== Glucose-6-phosphate isomerase (pgi), Rhizobium favelukesii ==

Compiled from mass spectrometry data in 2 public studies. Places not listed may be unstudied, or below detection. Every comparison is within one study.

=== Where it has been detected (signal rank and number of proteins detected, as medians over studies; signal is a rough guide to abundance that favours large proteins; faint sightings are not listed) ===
* cultured cells [#260 of 3300 (1 study)]

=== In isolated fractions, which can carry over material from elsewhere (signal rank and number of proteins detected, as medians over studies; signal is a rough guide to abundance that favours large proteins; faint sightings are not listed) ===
* cultured cells, cytosol [#73 of 1800 (1 study)]
* cultured cells, culture medium [#260 of 1000 (1 study)]